Danio rerio vtg6 Vitellogenin 6 precursor [A0A2R8QKR3]

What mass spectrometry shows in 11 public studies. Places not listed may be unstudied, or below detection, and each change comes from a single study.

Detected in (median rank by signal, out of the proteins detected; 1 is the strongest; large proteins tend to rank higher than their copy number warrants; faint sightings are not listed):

- embryo; rank 13 of 1500 (3 studies, 5 to 30)
- heart atrium; rank 99 of 830 (1 study)
- larva; rank 300 of 1300 (1 study)
- atrium; rank 620 of 5300 (1 study)
- heart; rank 300 of 1200 (1 study)
- endothelial cells; rank 420 of 2000 (1 study)
- eye; rank 560 of 2700 (1 study)
- ventricle; rank 880 of 5000 (1 study)
- liver; rank 1500 of 5200 (1 study)
- larval trunk; rank 3500 of 5700 (1 study)